## Actin-related protein 2/3 complex subunit (zgc:86896) in Danio rerio

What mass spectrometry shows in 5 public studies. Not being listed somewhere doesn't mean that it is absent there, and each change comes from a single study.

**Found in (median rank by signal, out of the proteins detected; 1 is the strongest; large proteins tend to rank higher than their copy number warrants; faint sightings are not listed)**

• sperm [no. 1200 of 4700 (1 study)]
• larval trunk [no. 1500 of 5700 (1 study)]
• embryo [no. 2200 of 7700 (1 study)]
• endothelial cells [no. 1100 of 2000 (1 study)]
• larva [no. 2200 of 6000 (1 study)]